Title: Plasmodium falciparum PF3D7_1448800 – Appr-1-p processing domain protein

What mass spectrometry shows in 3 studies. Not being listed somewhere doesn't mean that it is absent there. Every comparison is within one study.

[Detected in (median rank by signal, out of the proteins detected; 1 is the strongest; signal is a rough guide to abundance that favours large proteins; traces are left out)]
  cultured cells: rank 1900 of 3800 (2 studies, 1300 to 2400)
  asexual blood stage (Plasmodium falciparum with Homo sapiens): rank 2900 of 5900 (1 study)

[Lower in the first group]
  Plasmodium falciparum IGP2 gametocytes in cultured human red blood cells; DPL deletion vs wild type, day 9: 1.8× (n=4)
  Plasmodium falciparum IGP2 gametocytes in cultured human red blood cells; DPL deletion vs wild type, day 12: 1.5× (n=4)